**PG 18:1_22:4**

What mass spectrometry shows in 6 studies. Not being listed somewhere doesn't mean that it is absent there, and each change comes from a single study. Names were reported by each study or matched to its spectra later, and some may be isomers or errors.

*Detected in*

- liver (Mus musculus) [3 studies]
- A549 cells (Homo sapiens) [1 study]
- A549 cells (Homo sapiens with Rickettsia parkeri) [1 study]
- aortic valve (Homo sapiens) [1 study]
- liver tumor (Mus musculus) [1 study]
- bone marrow-derived macrophages (Mus musculus) [1 study]

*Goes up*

- chronic 10% CCl4 vs olive oil control [liver of adult male mice]: 3.1x (n=6)